FAM25A – Protein FAM25A in Homo sapiens

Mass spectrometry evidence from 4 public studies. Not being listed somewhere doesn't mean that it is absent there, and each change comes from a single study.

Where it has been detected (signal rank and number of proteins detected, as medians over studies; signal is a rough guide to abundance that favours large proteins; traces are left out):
buccal epithelial cells [rank 150 of 440 (1 study)]
esophagus [rank 1600 of 6000 (1 study)]
dental plaque (microbial community with Homo sapiens) [rank 1100 of 2500 (1 study)]
skin [rank 2000 of 3700 (1 study)]